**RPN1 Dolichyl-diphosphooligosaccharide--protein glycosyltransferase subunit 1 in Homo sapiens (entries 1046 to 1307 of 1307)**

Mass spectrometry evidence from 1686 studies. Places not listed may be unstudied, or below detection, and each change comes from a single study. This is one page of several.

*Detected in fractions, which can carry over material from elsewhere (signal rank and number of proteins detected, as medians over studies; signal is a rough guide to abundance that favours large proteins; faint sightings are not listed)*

- HEK293T cells, FUS droplets | rank 140 of 2400 (1 study)
- adipocytes, extracellular vesicles | rank 91 of 920 (1 study)
- HL-60 cells, SMA-resistant membranes | rank 110 of 1400 (1 study)
- MIA PaCa-2 cells, membranes | rank 140 of 2300 (1 study)
- HIPEC cells, extracellular vesicles (Homo sapiens with Human betaherpesvirus 5) | rank 150 of 2300 (1 study)
- ARPE-19 cells, late endosomes | rank 150 of 2400 (1 study)
- substantia nigra pars compacta, neuromelanin granules | rank 110 of 1200 (1 study)
- NBL-S cells, plasma membrane | rank 220 of 4800 (1 study)
- endometrial tumor, extracellular vesicles | rank 97 of 900 (1 study)
- omentum, extracellular matrix | rank 89 of 730 (1 study)
- MCF-12F cells, mitochondria | rank 150 of 2100 (1 study)
- N/TERT keratinocytes, cell surface | rank 180 of 2800 (1 study)
- PC-3 cells, extracellular vesicles | rank 200 of 3600 (1 study)
- HCT116 cells, cytoplasm | rank 180 of 2700 (1 study)
- dermal fibroblasts, microfibrils | rank 56 of 270 (1 study)
- 16HBE14o- cells, microvesicles | rank 220 of 3800 (1 study)
- MCF-7 cells, extracellular vesicles | rank 140 of 1500 (2 studies, 89 to 180)
- P493-6 cells, membranes | rank 190 of 2700 (1 study)
- RPE-1 cells, cell-derived extracellular matrix | rank 120 of 1200 (1 study)
- pancreatic cancer cell lines, culture medium | rank 150 of 1800 (1 study)
- carotid atherosclerotic plaque, extracellular vesicles | rank 120 of 980 (2 studies, 98 to 140)
- HF-TERT fibroblasts, cell surface (Homo sapiens with human cytomegalovirus) | rank 150 of 1700 (1 study)
- SH-SY5Y cells, mitochondria | rank 210 of 3000 (1 study)
- BEAS-2B cells, cytoplasm | rank 240 of 3800 (1 study)
- naive pluripotent stem cells, chromatin | rank 290 of 5600 (1 study)
- vascular smooth muscle cells, extracellular vesicles | rank 240 of 3900 (1 study)
- placenta, extracellular matrix | rank 130 of 1100 (1 study)
- bone marrow, extracellular vesicles | rank 120 of 950 (1 study)
- skin, soluble ECM extract | rank 100 of 700 (1 study)
- brain microvessels, microvessels | rank 160 of 1600 (1 study)
- foreskin fibroblasts, nucleus | rank 270 of 4500 (1 study)
- BEAS-2B cells, nucleus | rank 240 of 3600 (1 study)
- HCT116 cells, mitochondria | rank 180 of 1900 (2 studies, 60 to 300)
- DOK cells, migrasomes | rank 200 of 2300 (1 study)
- vascular smooth muscle cells, extracellular matrix | rank 92 of 480 (1 study)
- aortic valve, extracellular vesicles | rank 130 of 900 (1 study)
- MDA-MB-231 cells, mitochondria | rank 200 of 2100 (1 study)
- C-33 A cells, cytoplasm | rank 220 of 2300 (1 study)
- melanoma cells, 80S monosomes | rank 71 of 250 (1 study)
- umbilical vein endothelial cells, mitochondria (Homo sapiens with Acinetobacter baumannii) | rank 230 of 2600 (1 study)
- K562 cells, mitochondria soluble fraction | rank 220 of 2200 (1 study)
- HL-60 cells, nucleus | rank 180 of 1600 (2 studies, 180 to 190)
- HIPEC cells, extracellular vesicles | rank 220 of 2200 (1 study)
- MDA-MB-231 cells, nucleus | rank 330 of 4600 (1 study)
- brain tumor, extracellular matrix | rank 90 of 340 (1 study)
- RT4 cells, amyloid fraction | rank 180 of 1300 (1 study)
- SiHa cells, cytoplasm | rank 230 of 2200 (1 study)
- HEK293 cells, exported nanoparticle-condensate complexes | rank 250 of 2500 (1 study)
- lung scaffold, decellularized extracellular matrix | rank 110 of 480 (1 study)
- trophectoderm stem cells, cell surface | rank 160 of 1000 (1 study)
- Huh7 cells, polysomes | rank 160 of 990 (1 study)
- Huh7 cells, polysomes (Homo sapiens with Poliovirus) | rank 160 of 990 (1 study)
- Jurkat cells, nucleus | rank 230 of 1900 (1 study)
- iPSC-derived astrocytes, extracellular vesicles (Homo sapiens with JC polyomavirus) | rank 330 of 3600 (1 study)
- Huh7 cells, polysomes (Homo sapiens with Zika virus) | rank 170 of 960 (1 study)
- fibroblasts, ribosomes | rank 110 of 400 (1 study)
- K562 cells, SMA-resistant membranes | rank 150 of 710 (1 study)
- Jurkat cells, SMA-resistant membranes | rank 220 of 1500 (1 study)
- SU-DHL-5 cells, chromatin | rank 330 of 3400 (1 study)
- trophectoderm stem cells, extracellular vesicles | rank 280 of 2300 (1 study)
- MCF10A cells, extracellular vesicles | rank 190 of 1000 (1 study)
- HEK293T cells, extracellular vesicles | rank 340 of 3400 (2 studies, 330 to 350)
- HEK293 cells, extracellular vesicles | rank 160 of 770 (1 study)
- K562 cells, lysosomal insoluble fraction | rank 360 of 3600 (1 study)
- liver, RIPA-soluble fraction | rank 280 of 2200 (1 study)
- ARPE-19 cells, early endosomes | rank 300 of 2600 (1 study)
- blood plasma, extracellular vesicles | rank 310 of 2700 (2 studies, 150 to 480)
- OMM2.5 cells, extracellular vesicles | rank 240 of 1600 (1 study)
- HT-1197 cells, amyloid fraction | rank 240 of 1500 (1 study)
- PLB-985 cells, extracellular vesicles (Homo sapiens with Aspergillus fumigatus) | rank 240 of 1500 (1 study)
- CD14+ monocytes, cell surface | rank 140 of 500 (1 study)
- PLB-985 cells, extracellular vesicles | rank 240 of 1500 (1 study)
- BLaER1 cells, chromatin | rank 440 of 4800 (1 study)
- lung, insoluble fraction | rank 240 of 1400 (1 study)
- pancreatic stellate cells, cell surface | rank 270 of 1800 (1 study)
- Huh7 cells, nucleus | rank 420 of 4200 (1 study)
- Huh7 cells, polysomes (Homo sapiens with Dengue virus) | rank 190 of 880 (1 study)
- MDA-MB-231 cells, extracellular vesicles | rank 280 of 1900 (3 studies, 120 to 480)
- primary hepatocytes, culture medium | rank 190 of 870 (1 study)
- HFFF-TERT fibroblasts, cell surface | rank 290 of 1900 (2 studies, 190 to 390)
- KE-37 cells, centrosomes | rank 380 of 3000 (1 study)
- spinal cord, synaptoneurosomes | rank 510 of 5500 (1 study)
- MIA PaCa-2 cells, cell surface | rank 260 of 1300 (1 study)
- ascites, extracellular vesicles | rank 270 of 1500 (1 study)
- U2OS cells, nucleus | rank 340 of 2300 (2 studies, 310 to 360)
- pancreatic cancer stem cells, culture medium | rank 260 of 1400 (1 study)
- MOLM-14 cells, extracellular vesicles | rank 380 of 2800 (1 study)
- Jurkat cells, extracellular vesicles | rank 480 of 4600 (1 study)
- U2OS cells, chromatin | rank 430 of 3600 (2 studies, 420 to 450)
- HEK293 cells, chromatin | rank 480 of 4500 (1 study)
- T128 cells, cell surface | rank 390 of 2800 (1 study)
- PANC-1 cells, cell surface | rank 290 of 1400 (1 study)
- coronary artery endothelial cells, nucleus | rank 260 of 1200 (1 study)
- BJAB cells, cell surface | rank 230 of 940 (1 study)
- LNCaP cells, extracellular vesicles | rank 470 of 3800 (1 study)
- HEK293F cells, cytoplasm | rank 590 of 5700 (1 study)
- U2OS cells, microtubule-enriched residue | rank 420 of 2800 (1 study)
- 16HBE14o- cells, microvesicles (Homo sapiens with Mycobacteroides abscessus) | rank 530 of 4500 (1 study)
- A549 cells, nucleus | rank 320 of 1500 (1 study)
- bronchial epithelial cells, mucus | rank 510 of 4000 (1 study)
- HAP1 cells, nucleus | rank 420 of 2400 (1 study)
- cerebral cortex, synaptoneurosomes | rank 620 of 5400 (1 study)
- iPSC-derived astrocytes, extracellular vesicles | rank 530 of 3600 (1 study)
- HEK293T cells, culture medium | rank 350 of 1600 (1 study)
- HEK293F cells, nucleus | rank 640 of 5100 (1 study)
- lung, soluble fraction | rank 440 of 2300 (1 study)
- pancreatic cancer cells, culture medium | rank 340 of 1300 (1 study)
- colorectal cancer organoids, culture medium | rank 580 of 3700 (1 study)
- Caco-2 cells, culture medium | rank 430 of 2000 (1 study)
- HEK293F cells, sucrose cushion pellet | rank 440 of 2000 (1 study)
- iPSC-derived motor neurons, synaptosomes | rank 560 of 3300 (1 study)
- breast adipose tissue, extracellular vesicles | rank 470 of 2300 (1 study)
- HBEC34-KT cells, culture medium | rank 700 of 5000 (1 study)
- fetal cortex cerebroids, cellular CHAPS-soluble fraction | rank 510 of 2700 (1 study)
- PANC-1 cells, extracellular vesicles | rank 500 of 2500 (1 study)
- platelets, secretome | rank 440 of 1900 (1 study)
- liver, RIPA-insoluble fraction | rank 410 of 1600 (1 study)
- angular gyrus, sarkosyl-insoluble fraction | rank 890 of 7500 (1 study)
- apoptotic bodies, extracellular vesicles | rank 490 of 2200 (1 study)
- primary NK cells, extracellular vesicles | rank 440 of 1700 (1 study)
- HEK293 cells, polysome fractions 9-10 | rank 600 of 2900 (1 study)
- MDS-L cells, nucleus | rank 560 of 2400 (1 study)
- stomach, ultrafiltrate below 10 kDa | rank 470 of 1700 (1 study)
- hippocampus, lysis buffer extract | rank 760 of 4300 (1 study)
- H1299 cells, nuclear inclusions | rank 680 of 3300 (1 study)
- substantia nigra, neuromelanin granules | rank 500 of 1800 (1 study)
- nasal epithelial cells, mucus | rank 770 of 4000 (1 study)
- brain white matter, myelin | rank 860 of 4600 (1 study)
- angular gyrus, Sarkosyl-soluble fraction | rank 860 of 4000 (1 study)
- HEK293 cells, polysome fractions 11-20 | rank 670 of 2300 (1 study)
- MDA-MB-231 cells, cytosol | rank 920 of 4200 (1 study)
- hippocampus, RIPA buffer extract | rank 950 of 4200 (1 study)
- HEK293 cells, Sarkosyl-soluble fraction | rank 870 of 3300 (1 study)
- KM12L4a cells, culture medium | rank 800 of 2700 (1 study)
- retina, lysis buffer extract | rank 1200 of 4400 (1 study)

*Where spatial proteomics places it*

- endoplasmic reticulum | U2OS cells, Flp-In 293 cells, MRC-5 cells, fibroblasts, HFFF2 cells, liver, HEK293 cells, SGBS adipocytes, THP-1 cells, iNeurons, CFBE41o- cells, A549 cells

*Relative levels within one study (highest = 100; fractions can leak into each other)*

- fractions of HEK293 cells: crude membranes 100, plasma membrane 56, whole 21, cytosol 4
- hepatocytes 100, Kupffer cells 65, hepatic stellate cells 40, liver sinusoidal endothelial cells 23
- HL-60 cells 100, THP-1 cells 98, ME-1 cells 88, Mono-Mac-6 cells 79, down to RS4;11 cells 28
- RPMI-7951 cells 100, SK-MEL-3 cells 100, SH-4 cells 79, SK-MEL-1 cells 62, down to A375 cells 40
- AsPC-1 cells 100, PL45 cells 87, Hs 766T cells 80, MIA PaCa-2 cells 37
- fractions of trophectoderm stem cells: nanovesicles 100, whole 51, extracellular vesicles 31
- Huh7 cells 100, SNU-387 cells 95, PLC/PRF/5 cells 91, HepG2 cells 83, down to HLE cells 35
- A431 cells 100, MCF7 cells 75, NCI-H1975 cells 74, LPS141 cells 71, down to NCI-H2030 cells 41
- SW1990 cells 100, HPAC cells 88, Panc 10.05 cells 50, AsPC-1 cells 49, down to MIA PaCa-2 cells 26
- T47D cells mitochondria 100, MDA-MB-231 cells mitochondria 38, MCF-12F cells mitochondria 38
- NOMO-1 cells 100, MOLM-16 cells 55, K562 cells 35
- BT-549 cells 100, MCF10A cells 89, MDA-MB-231 cells 45
- fractions of HEK293T cells: REEP5-positive ER membrane vesicles 100, microsomes 11, whole 4
- fractions of HEK293T cells: SEC61b-positive ER membrane vesicles 100, microsomes 14, whole 5
- fractions of MDA-MB-231 cells: motile vesicles 100, large extracellular vesicles 73, blebbisomes 58, small extracellular vesicles 3

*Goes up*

- human 1BR3-hTERT immortalized fibroblasts; 6 Gy irradiation (48 h) vs untreated, in PBRM1 knockout cells: 1.3× (n=2)
- human 22Rv1 prostate cancer cells vs human RWPE-1 benign prostate epithelial cells; 22Rv1 prostate cancer cells vs benign RWPE-1 cells, both in MEM: 1.5× (n=3)
- ascending colon biopsies from pediatric patients; ulcerative colitis affected area vs control: 1.9× (n=30)
- primary B cells isolated from human peripheral blood and cultured; EBV infection (14 days) vs uninfected: 1.6× (n=3)
- primary B cells isolated from human peripheral blood and cultured; EBV infection (28 days) vs uninfected: 1.6× (n=3)
- sorted CD14++CD16- classical blood monocytes of adults; ARDS vs healthy control: 2.1× (n=4)
- human bone marrow-derived mesenchymal stromal cells expanded in culture; adipogenic differentiation (14 days) vs undifferentiated: 1.8× (n=5)
- cultured human cells; STM METTL3 inhibitor vs DMSO: 1.3× (n=4)
- human HEK293T cells; MG132 vs DMSO in complete medium: 1.9× (n=4)
- human HEK293T cells; MG132 vs DMSO in cysteine-free medium: 1.8× (n=4)
- human induced pluripotent stem cells undergoing hepatogenic differentiation; day 12 of HC3X differentiation vs day 0 undifferentiated: 1.7× (n=4)
- human induced pluripotent stem cells undergoing hepatogenic differentiation; day 20 of HC3X differentiation vs day 0 undifferentiated: 1.7× (n=4)
- human HFFF-TERT fibroblasts, cell-surface glycoprotein enrichment; vaccinia virus infection (18 h) vs mock: 2.3× (n=2)
- human HT-1080 fibrosarcoma cells; RSL3 vs vehicle (DMSO): 1.4× (n=3)
- human Huh7 hepatoma cells; MERS-CoV infection (24 h) vs mock: 1.3× (n=3)
- induced hepatocytes differentiated from human iPSCs in culture vs human induced pluripotent stem cells; induced hepatocytes vs iPSCs, both control: 1.7× (n=5)
- human hiPSC-derived Ngn2-induced neurons vs human hiPSCs; Ngn2-induced neurons (18 days) vs hiPSCs: 1.8× (n=2)
- day-12 induced neurons derived from human H9 embryonic stem cells; ATG12 knockout vs wild type: 1.3× (n=3)
- infrarenal abdominal aorta tissue from human adults; aneurysm tissue without thrombus vs control aorta: 2× (n=5)
- small extracellular vesicles from the supernatant of human iPSC-derived astrocytes; JC polyomavirus infection (day 14) vs mock infection: 1.6× (n=4)
- small extracellular vesicles from the supernatant of human iPSC-derived astrocytes; JC polyomavirus infection (day 21) vs mock infection: 1.9× (n=4)
- small extracellular vesicles from the supernatant of human iPSC-derived astrocytes; JC polyomavirus infection (day 28) vs mock infection: 2.2× (n=4)
- small extracellular vesicles from the supernatant of human iPSC-derived astrocytes; TNFα and IL-1β stimulation (14 days) vs unstimulated: 1.7× (n=5)
- human iPSC-derived cardiomyocytes; day 60 vs day 5 of maturation, cTnC D65A mutant: 1.9× (n=3)
- human induced pluripotent stem cells differentiated into keratinocytes in culture; day 17 of differentiation vs day 0: 1.9× (n=5)
- human NGN3-inducible iPSC-derived neurons (NGN3m line) differentiated in culture; day 5 vs day 0 of doxycycline-induced NGN3 differentiation: 1.7× (n=3)
- human Ff-I01 iPSCs differentiated into hepatocyte-like cells in 2D culture; day 4 of differentiation vs day 0 iPSCs: 3.8× (n=2)
- human Ff-I01 iPSCs differentiated into hepatocyte-like cells in 2D culture; day 7 of differentiation vs day 0 iPSCs: 4× (n=3)
- human Ff-I01 iPSCs differentiated into hepatocyte-like cells in 2D culture; day 9 of differentiation vs day 0 iPSCs: 2.9× (n=3)
- human Ff-I01 iPSCs differentiated into hepatocyte-like cells in 2D culture; day 11 of differentiation vs day 0 iPSCs: 3.2× (n=3); this study has 3 more such comparisons
- fresh-frozen tumour tissue from patients with liver or bile duct cancers; hepatocellular carcinoma vs intrahepatic cholangiocarcinoma on normal liver: 2.1× (n=6)
- human LNCaP cells; compound T (48 h) vs DMSO: 1.8× (n=3)
- human MCF10A cells; TGF-β1 (10 days) vs untreated: 1.3× (n=2)
- human MCF-7 breast cancer cells FACS-sorted from 3D spheroids; co-culture with neural progenitor cells vs spheroids alone: 2.3× (n=4)
- human MDA-MB-231 breast cancer cells; palbociclib (7 days) vs DMSO, in serum-containing medium: 1.4× (n=2)
- human MDA-MB-231 breast cancer cells; palbociclib (7 days) vs DMSO, serum-free medium for the last 24 h: 1.4× (n=3)
- human PANC-1 pancreatic cancer cells; PRLX-93936 (500 nM, 10 h) vs DMSO: 1.6× (n=3)
- pancreatic cells differentiated in vitro from human embryonic stem cell line HUES8; day 59 duct-like organoids vs day 13 pancreatic progenitors: 1.6× (n=3)
- human PaTu-8902 pancreatic cancer cells; 500 nM brequinar (7 days) vs DMSO: 1.3× (n=3)
- human ReNcell neural stem cells differentiated into neurons; day 18 vs day 0 of neuronal induction, 3D culture: 1.4× (n=2)
- in vitro differentiated human SGBS adipocytes; 10 µM TBBPA vs DMSO (8 days): 1.6× (n=4)
- human SH-SY5Y neuroblastoma cells; retinoic acid in 10% FBS for 6 days vs undifferentiated: 2.2× (n=3)
- human SH-SY5Y neuroblastoma cells; retinoic acid then retinoic acid plus TPA in 10% FBS for 6 days vs undifferentiated: 1.9× (n=3)
- skin biopsies of human volunteers and psoriasis patients; lesional vs normally looking skin of psoriasis patients: 2.8× (n=5)
- human SU-DHL-6 diffuse large B cell lymphoma cells; EZH2 inhibitor vs DMSO: 2.1× (n=4)
- patient-derived SU-DIPGXIII diffuse midline glioma cells; FB23-2 (8 µM, 24 h) vs DMSO: 2× (n=3)
- human SW620 colorectal cancer cells; oxaliplatin vs untreated, both with scramble siRNA: 1.5× (n=3)
- PMA-differentiated human THP-1 macrophages vs human THP-1 cells; PMA-differentiated M0 macrophages vs undifferentiated THP-1 monocytes: 1.9× (n=3)
- human U937 promonocytic cells; DON vs untreated: 1.4× (n=3)
- human U937 promonocytic cells; DON plus prostratin vs untreated: 1.4× (n=3)
- tissue-engineered human veins; reconditioning with whole blood vs decellularized: 2.2× (n=15)

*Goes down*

- human A549 lung carcinoma cells (lysate); actinomycin D + nutlin-3a vs untreated: 1.9× (n=3)
- high-abundance-protein-depleted serum from adult humans; COVID-19 patients vs healthy controls: 1.8× (n=7)
- human Calu-3 cells; SARS-CoV-2 infection (24 h) vs mock: 1.4× (n=3)
- human cerebral organoids derived from stem cells; day 70 vs day 0 of differentiation: 1.4× (n=4)
- human cerebral organoids derived from stem cells; day 120 vs day 0 of differentiation: 1.4× (n=4)
- human neocortex-derived neuroepithelial stem cell cultures; 90 days of differentiation vs undifferentiated stem cells: 1.8× (n=3)
- microdissected parenchymal regions of pancreas from pancreatic ductal adenocarcinoma patients; neoplastic parenchyma vs histologically healthy acinar parenchyma: 2.1× (n=9)
- urea-soluble insoluble fraction of human HEK293 cells transfected with huntingtin exon 1 constructs; Httex1 72Q-GFP vs GFP alone: 1.8× (n=3)
- human HT-29 colorectal adenocarcinoma cells; 25 µM mitragynine (24 h) vs DMSO vehicle: 1.8× (n=5)
- human iPSC-derived NGN2-induced glial-free excitatory neurons (igNeurons) differentiated from iPSCs; day 40 neurons vs undifferentiated iPSCs: 1.5× (n=3)
- human induced pluripotent stem cells 201B7 vs human dermal fibroblasts HDF1388 in culture; iPSC 201B7 vs parental dermal fibroblasts: 2.3× (n=3)
- human K029A melanoma cells; chronic BRAF-inhibitor resistant vs parental, both DMSO-treated: 1.6× (n=3)
- single human MDA cells; fixed for 24 h (1) vs fresh: 1.6× (n=19)
- human MDA-MB-231 breast cancer cells vs human MCF-10A breast epithelial cells; MDA-MB-231 triple-negative breast cancer cells vs non-tumorigenic MCF-10A cells: 1.9× (n=9)
- WHO grade I meningioma tumour tissue from patients; formalin-fixed paraffin-embedded vs fresh frozen preservation: 1.9× (n=8)
- formalin-fixed paraffin-embedded pancreas tissue from people; acinar cell carcinoma vs normal: 2.2× (n=9)
- formalin-fixed paraffin-embedded pancreas tissue from people; pancreatoblastoma vs normal: 3.6× (n=9)
- formalin-fixed paraffin-embedded pancreas tissue from people; pancreatic ductal adenocarcinoma vs normal: 3.3× (n=9)
- formalin-fixed paraffin-embedded pancreas tissue from people; pancreatoblastoma vs acinar cell carcinoma: 1.7× (n=10)
- human U-2 OS osteosarcoma cells; 32 °C vs 37 °C in non-silencing control cells: 1.5× (n=4)
- decalcified lumbar vertebral cancellous bone from human cadavers; osteoblastic vs osteolytic prostate cancer bone metastasis: 1.8× (n=14)

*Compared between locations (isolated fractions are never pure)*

- Homo sapiens; embryonal carcinoma cells vs foreskin fibroblasts: 1.7× lower (n=3)
- Homo sapiens extracellular vesicles; adipocyte-fraction EVs vs stromal vascular fraction EVs: 2.9× higher (n=11)
- Homo sapiens ascites; EV-rich SEC fraction vs bulk protein SEC fraction: 18× higher (n=12)
- extracellular vesicles isolated by density gradient from postmortem brain tissue of individuals with Alzheimer's disease; density fraction 4 (endo-lysosomal-enriched EVs) vs fraction 1 (plasma membrane-enriched EVs): 2.5× higher (n=8)
- extracellular vesicles isolated by density gradient from postmortem brain tissue of individuals with Alzheimer's disease; density fraction 7 (mitochondria-enriched EVs) vs fraction 4 (endo-lysosomal-enriched EVs): 2.3× higher (n=8)
- extracellular vesicles isolated by density gradient from postmortem brain tissue of individuals with Alzheimer's disease; density fraction 8 vs fraction 1: 3.4× higher (n=5)
- Homo sapiens CD4+ T cells; membrane/organelle fraction vs cytosol, resting cells: 4.8× higher (n=3)
- Homo sapiens; artery vs adjacent parenchyma, non-demented control: 1.9× higher (n=4)
- cortical brain tissue of healthy adult humans; isolated cerebral vessels vs bulk cortical tissue: 5× higher (n=4)
- Homo sapiens cultured cells; nucleus vs cytoplasm in mock-infected cells: 1.7× lower (n=4)
- Homo sapiens; embryonic stem cells vs foreskin fibroblasts: 1.9× lower (n=3)
- Homo sapiens; fibroblasts vs embryonic stem cells: 2.1× higher (n=3)
- Homo sapiens; fibroblasts vs iPSCs: 1.6× higher (n=3)
- Homo sapiens HBMEC/ciB cells; plasma membrane vs crude membrane in HBMEC/ciB cells: 1.7× lower (n=3)
- Homo sapiens hCMEC/D3 cells; plasma membrane vs crude membrane in hCMEC/D3 cells: 1.5× lower (n=3)
- human HEK293T cells expressing cleavable epitope-tagged REEP5; microsomes vs cell lysate: 2.7× higher (n=3)
- human HEK293T cells expressing cleavable epitope-tagged SEC61b; microsomes vs cell lysate: 2.3× higher (n=3)
- Homo sapiens; hepatic stellate cells vs hepatocytes: 2.1× lower (n=3)
- Homo sapiens; HepG2 cells vs PH5CH hepatocytes: 2× higher (n=3)
- Homo sapiens; HT-29 cells vs iPSCs: 1.6× higher (n=3)
- Homo sapiens; Huh-7 Lunet hepatoma cells vs HEK293 cells: 2.4× higher (n=4)
- Homo sapiens iPSC-derived cortical neurons; neurites vs somata, wild-type ZNF804A: 1.7× lower (n=5)
- extracellular vesicles from conditioned medium of human Jurkat cells; 30,000 g pellet vs 10,000 g pellet: 1.5× lower (n=3)
- Homo sapiens; liver sinusoidal endothelial cells vs hepatocytes: 4.3× lower (n=3)
- Homo sapiens; MCF-7 vs HEK293 cells: 1.7× higher (n=3)
- extracellular vesicles from human MDA-MB-231 breast cancer cells; MoVes vs small EVs: 38× higher (n=3)
- Homo sapiens; monocytes vs CD8+ T cells: 2.3× higher (n=4)
- human neural stem cells; nucleus vs cytosol: 1.9× higher (n=4)
- Homo sapiens; islets vs exocrine tissue, non-pregnant: 2.4× lower (n=6)
- Homo sapiens; stroma vs tumor epithelium: 1.5× lower (n=15)
- Homo sapiens; PC3 vs 22RV1 cells, both vehicle controls in full medium: 1.7× higher (n=2)
- human SW480 colorectal cancer cells; small extracellular vesicles vs cell lysate: quantified only in SW480 lysate (n=3)
- human SW480 colorectal cancer cells; large extracellular vesicles vs cell lysate: 15× lower (n=3)
- human SW620 colorectal cancer cells; large extracellular vesicles vs cell lysate: 3.4× lower (n=3)
- Homo sapiens trophectoderm stem cells; extracellular vesicles vs whole cell lysate: 1.5× lower (n=6)

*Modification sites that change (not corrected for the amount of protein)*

- K488 ubiquitination (diGly remnant on lysine) (P04843): human SH-SY5Y cells; CCNF knockout vs wild type: 2× higher (n=4)
- K538 ubiquitylation (GlyGly on lysine) (P04843): left atrial appendage tissue of patients undergoing cardiac valve surgery; atrial fibrillation vs sinus rhythm: 2.2× lower (n=3)
- K553 ubiquitination (GlyGly-Lys) (P04843): human A549-ACE2 cells; SARS-CoV-2 infection (24 h) vs mock: 2.4× higher (n=4)